**NCU00472, Hsp90 chaperone protein kinase-targeting subunit in Neurospora crassa [Q7RXX3]**

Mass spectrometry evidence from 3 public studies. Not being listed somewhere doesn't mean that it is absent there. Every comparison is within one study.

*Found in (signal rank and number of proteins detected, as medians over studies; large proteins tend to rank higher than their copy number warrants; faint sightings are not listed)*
  cultured cells — no. 670 of 3200 (2 studies, 620 to 730)
  conidia — no. 730 of 3600 (1 study)
  mycelium — no. 1100 of 3600 (1 study)